## ANGPTL3 Angiopoietin like 3 in Sus scrofa

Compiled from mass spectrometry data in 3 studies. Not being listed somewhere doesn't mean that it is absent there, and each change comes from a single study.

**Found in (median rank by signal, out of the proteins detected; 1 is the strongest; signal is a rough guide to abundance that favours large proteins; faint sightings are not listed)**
* granulosa cells — #1300 of 3100 (1 study)
* anterior pituitary cells — #4000 of 6400 (1 study)

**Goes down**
* blood plasma of female Yorkshire pigs depleted of abundant proteins, 36 h into the experiment; abdominal sepsis with early APRV vs sham laparotomy: 2.1× (n=4)